# Proteome of human HEK293 cells transfected with an empty Flag vector (rows 1–422 of 5072)

Human embryonic kidney HEK293 cells were transiently transfected for 24 hours with an empty Flag-tag expression vector and then analysed as whole cells by label-free mass spectrometry. These cells served as the control in a study of OTUD6A, a deubiquitinase of the OTU family reported to remove ubiquitin from the DNA replication licensing factor CDC6 and so protect it from proteasomal degradation.

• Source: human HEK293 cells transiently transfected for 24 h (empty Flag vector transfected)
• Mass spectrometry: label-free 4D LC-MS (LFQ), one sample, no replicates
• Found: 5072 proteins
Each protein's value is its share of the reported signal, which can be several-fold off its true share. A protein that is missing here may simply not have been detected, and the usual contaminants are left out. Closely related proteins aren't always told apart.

• ACTB  1.4%
• RPS27A/UBA52/UBB/…  1.1%
• H3-7  0.95%
• H4C1  0.95%
• H2AC14/H2AC12/H2AJ/…  0.74%
• TUBA1B/TUBA4A  0.74%
• H2BC21/H2BC3/H2BC17/…  0.73%
• GAPDH  0.66%
• EEF1A1/EEF1A1P5  0.59%
• ENO1  0.57%
• HSPA1B/HSPA1A  0.55%
• HSPA8  0.54%
• PPIA  0.53%
• HSP90AB1  0.52%
• LDHB  0.47%
• TUBB2A  0.45%
• NME2  0.44%
• EEF1G  0.42%
• TPI1  0.41%
• LDHA  0.4%
• SEC61G  0.4%
• TUBB  0.4%
• MIF  0.4%
• TXN  0.39%
• HNRNPA1/HNRNPA1L2  0.39%
• NPM1  0.38%
• HNRNPA2B1  0.36%
• CFL1  0.36%
• GSTP1  0.36%
• PHB2  0.32%
• HSPD1  0.31%
• TUBB4B  0.29%
• RPLP2  0.29%
• YWHAZ  0.29%
• HSP90AA1  0.29%
• H2BC13/H2BC14/H2BC15/…  0.28%
• YWHAE  0.28%
• HSP90B1  0.28%
• ARHGDIA  0.28%
• HSPA5  0.27%
• PKM  0.27%
• ALDOA  0.26%
• PRDX4  0.26%
• PFN1  0.25%
• HNRNPD  0.25%
• CALR  0.24%
• PRDX1  0.24%
• HNRNPC/HNRNPCL4/HNRNPCL1/…  0.23%
• RPL5  0.23%
• EEF2  0.22%
• SFPQ  0.22%
• NONO  0.22%
• RPL23  0.22%
• EIF5A/EIF5AL1  0.22%
• CALM3/CALM2/CALM1  0.21%
• HSPE1  0.21%
• EIF4A1  0.21%
• HNRNPK  0.21%
• TUBB8  0.21%
• RPSA  0.2%
• RPS12  0.2%
• CANX  0.2%
• H1-2  0.2%
• HNRNPU  0.2%
• TUBA1A/TUBA3D/TUBA3C/…  0.2%
• RAN  0.19%
• RPL4  0.19%
• RPL12  0.18%
• PGAM1  0.18%
• ALDOC  0.18%
• SOD1  0.18%
• PCBP2  0.18%
• KRT18  0.17%
• RPL29  0.17%
• CCT2  0.17%
• DDX17  0.17%
• KRT8  0.17%
• RPL30  0.17%
• SRSF7  0.17%
• RPS15  0.17%
• RPL3  0.17%
• RPL32  0.17%
• NCL  0.16%
• PGK1  0.16%
• RPS2  0.16%
• C1QBP  0.16%
• MDH2  0.16%
• FKBP4  0.16%
• HSPA9  0.16%
• RPL17  0.16%
• VIM  0.16%
• RPS6KB1  0.16%
• EIF3B  0.16%
• NACA  0.16%
• RPL11  0.16%
• RPL13  0.16%
• YBX1  0.16%
• RPS8  0.16%
• RPL8  0.15%
• ATP5F1B  0.15%
• HNRNPH1  0.15%
• RPL23A  0.15%
• RPLP1  0.15%
• RPS3A  0.15%
• PDIA3  0.15%
• RPS7  0.15%
• TUBA1C  0.15%
• TAGLN2  0.15%
• EEF1D  0.15%
• TBCA  0.14%
• RPS20  0.14%
• SLC25A5  0.14%
• RPS3  0.14%
• RPS5  0.14%
• RPS6  0.14%
• TKT  0.14%
• RAB6A  0.14%
• PTGES3  0.14%
• SET/SETSIP  0.14%
• NME1  0.14%
• RPL19  0.14%
• PTBP1  0.14%
• RPS25  0.14%
• RPL18  0.14%
• RPL27A  0.14%
• MCM6  0.14%
• RPS4X  0.13%
• HNRNPM  0.13%
• YWHAB  0.13%
• ANXA2/ANXA2P2  0.13%
• EEF1B2  0.13%
• RPS18  0.13%
• PA2G4  0.13%
• CCT8  0.13%
• RPS14  0.13%
• YBX3  0.13%
• CKB  0.13%
• RPLP0/RPLP0P6  0.13%
• ERH  0.13%
• PLS3  0.13%
• UBA1  0.13%
• UCHL1  0.13%
• HNRNPL  0.12%
• PCNA  0.12%
• CCT7  0.12%
• PDIA6  0.12%
• RPL13A  0.12%
• TFG  0.12%
• RPL6  0.12%
• RPS24  0.12%
• HNRNPA3  0.12%
• STIP1  0.12%
• NAP1L1  0.12%
• RPL7A  0.12%
• RPL10A  0.12%
• NAA35  0.12%
• CCT4  0.12%
• RPL37A  0.12%
• RAB32  0.12%
• PEBP1  0.12%
• TRIM28  0.12%
• RPS16  0.12%
• YWHAQ  0.12%
• RPL18A  0.12%
• SUMO2  0.12%
• PPIB  0.12%
• RPL10/RPL10L  0.11%
• RACK1  0.11%
• GLO1  0.11%
• ANP32A  0.11%
• PRPF19  0.11%
• RPL24  0.11%
• ATP5F1A  0.11%
• GFM1  0.11%
• PRDX6  0.11%
• RPS9  0.11%
• EIF1AX/EIF1AY  0.11%
• RPS19  0.11%
• DDX3X/DDX3Y  0.11%
• RPS26/RPS26P11  0.11%
• NAP1L4  0.11%
• HNRNPDL  0.11%
• EIF4A3  0.11%
• P4HB  0.11%
• RAB1B  0.1%
• ANXA1  0.1%
• PRDX3  0.1%
• HNRNPF  0.1%
• DDX39B  0.1%
• HMGB1/HMGB1P1  0.1%
• VCP  0.1%
• RPL22  0.1%
• RPL27  0.1%
• AHCY  0.099%
• CACYBP  0.099%
• PARK7  0.099%
• MDH1  0.099%
• FLNA  0.098%
• RPL15  0.098%
• SRSF2  0.098%
• PAICS  0.097%
• RPL9  0.097%
• PHB1  0.096%
• PPA1  0.096%
• GPI  0.096%
• FHL1  0.096%
• HNRNPR  0.096%
• ATP1A1  0.095%
• RPL31  0.095%
• SNRPE  0.095%
• DUSP11  0.095%
• RBMX  0.094%
• RHOA  0.094%
• ILF2  0.094%
• RPL7  0.093%
• TPM4  0.093%
• RPS13  0.093%
• ALYREF  0.092%
• LRRC59  0.092%
• MYH9  0.091%
• TRAP1  0.091%
• XRCC6  0.091%
• VDAC1  0.091%
• ILF3  0.09%
• RPL35  0.09%
• TAF15  0.09%
• PABPC1  0.089%
• SERPINH1  0.089%
• CS  0.089%
• RPL36  0.088%
• RPN1  0.087%
• DHX9  0.087%
• RPS10/RPS10P5  0.087%
• CLTC  0.087%
• RPL21  0.087%
• MYL6  0.087%
• PCBP1  0.087%
• RANBP1  0.087%
• HNRNPAB  0.086%
• RPS27  0.086%
• CCT3  0.085%
• ARF5  0.085%
• CBX3  0.085%
• HNRNPA0  0.085%
• RPS21  0.085%
• SERBP1  0.085%
• CCT5  0.084%
• HINT1  0.083%
• RPS17  0.083%
• GANAB  0.082%
• MACROH2A1  0.082%
• PSMC5  0.081%
• STMN1  0.081%
• DYNLL1  0.081%
• RPS11  0.08%
• CHORDC1  0.08%
• ST13/ST13P5/ST13P4  0.08%
• SUB1  0.079%
• SNRPG/SNRPGP15  0.079%
• ASPH  0.079%
• BTF3  0.079%
• FUS  0.079%
• XRCC5  0.079%
• MATR3  0.078%
• SMAP  0.077%
• VDAC2  0.077%
• TMEM109  0.077%
• SMS  0.076%
• CLIC1  0.076%
• CAPRIN1  0.076%
• KPNB1  0.075%
• MSN  0.075%
• SNRPD2  0.075%
• HSPA4  0.075%
• PSMA5  0.074%
• RPS23  0.074%
• METTL1  0.074%
• SNRPD3  0.074%
• CCT6A  0.073%
• PLEC  0.073%
• CAP1  0.073%
• HMGB2  0.072%
• RPL36A/RPL36AL  0.072%
• SHMT2  0.072%
• ANXA5  0.072%
• SRSF1  0.071%
• TPT1  0.071%
• PTPN13  0.071%
• PGRMC1  0.071%
• EWSR1  0.07%
• DDX5  0.07%
• RPS15A  0.07%
• PRDX2  0.07%
• PDIA4  0.07%
• PHGDH  0.07%
• AHNAK  0.069%
• TPM3  0.069%
• KHSRP  0.069%
• ATP5PO  0.069%
• PRKCSH  0.068%
• IPO4  0.068%
• TALDO1  0.068%
• SNRPF  0.068%
• ELOC  0.068%
• BANF1  0.068%
• SSB  0.067%
• VPS26A  0.067%
• PELP1  0.067%
• SYNCRIP  0.067%
• ARF1/ARF3  0.067%
• GOT2  0.067%
• PSME3  0.067%
• SLC25A3  0.067%
• RAB7A  0.066%
• HPRT1  0.066%
• CSE1L  0.066%
• RPL28  0.066%
• MARCKS  0.066%
• CNBP  0.065%
• IGF2BP1  0.065%
• RBBP4  0.064%
• S100A10  0.064%
• SNRPB/SNRPN  0.064%
• PARP1  0.063%
• SLC3A2  0.063%
• RPL14  0.063%
• MAPRE1  0.063%
• SRP9  0.063%
• TUFM  0.062%
• KHDRBS1  0.062%
• RCN1  0.062%
• SRSF3  0.062%
• EIF4H  0.061%
• HSP90AB4P  0.06%
• FKBP1A  0.06%
• HDGF  0.06%
• DNAJA1  0.06%
• MT-CO2  0.06%
• KPNA2  0.059%
• TCP1  0.059%
• TOMM40  0.059%
• FASN  0.058%
• PPP1CA  0.058%
• ECHS1  0.058%
• SNRPD1  0.058%
• CTTN  0.058%
• WBP2  0.058%
• APRT  0.058%
• PDCD5  0.058%
• RUVBL1  0.058%
• MRPL12  0.057%
• ACTN4  0.057%
• LMNB1  0.057%
• HACD3  0.057%
• LMNA  0.056%
• LSM2  0.056%
• GSTO1  0.056%
• HSD17B10  0.056%
• GAPVD1  0.056%
• EIF3M  0.056%
• HMGCS1  0.055%
• GNB1  0.055%
• DSTN  0.055%
• LMAN1  0.055%
• RAB5C  0.055%
• AK2  0.055%
• DUT  0.055%
• COX5A  0.055%
• HSPB1  0.054%
• FSCN1  0.054%
• COX4I1  0.054%
• RPN2  0.054%
• NARS1  0.054%
• BSG  0.053%
• DCTN2  0.053%
• PRMT1  0.053%
• CARHSP1  0.053%
• RBM3  0.053%
• EIF2S3/EIF2S3B  0.052%
• ELAVL1  0.052%
• SURF4  0.052%
• RPL38  0.051%
• PSMB7  0.051%
• PSMD6  0.051%
• ARCN1  0.051%
• RAD23B  0.051%
• PUF60  0.051%
• UBE2I  0.051%
• SRSF4  0.05%
• G3BP1  0.05%
• EIF3I  0.05%
• RTN4  0.05%
• STRAP  0.05%
• EIF1  0.05%
• PSMA7  0.049%
• PSPC1  0.049%
• PPP2R1A  0.049%
• ACAT1  0.049%
• PFKP  0.049%
• SNRNP70  0.049%
• U2AF2  0.049%
• UBE2D3/UBE2D2  0.049%
• UBE2L3/UBE2L5  0.049%
• GDI2  0.049%
• CSTB  0.049%
• EIF6  0.049%
• XRCC4  0.049%
• RUVBL2  0.049%
• PCMT1  0.049%
• PSMA3  0.048%
• ALDH18A1  0.048%
• CYB5R3  0.048%
• PSMD11  0.048%
• NSUN2  0.048%
• RAB11B/RAB11A  0.048%
• EPPK1  0.047%
• GART  0.047%
• NUDC  0.047%
• U2AF1  0.047%
• RTN3  0.047%
• ANP32B  0.047%
• PSMD1  0.047%

The most abundant proteins are those typical of a proliferating cultured cell line: cytoplasmic actin and tubulins, core histones, glycolytic enzymes such as GAPDH, enolase and lactate dehydrogenase, translation elongation factors and the HSP70 and HSP90 chaperones. The strong histone signal fits a whole-cell extract that includes chromatin.